**Equus caballus HSPA4L, heat shock 70kDa protein 4-like [ENSECAP00000008100]**

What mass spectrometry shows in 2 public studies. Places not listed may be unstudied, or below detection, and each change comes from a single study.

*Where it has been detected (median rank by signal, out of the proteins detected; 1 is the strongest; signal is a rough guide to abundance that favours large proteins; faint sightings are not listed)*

  seminal plasma: no. 94 of 550 (1 study)
  left atrium: no. 3100 of 4500 (1 study)
  right atrium: no. 3200 of 4800 (1 study)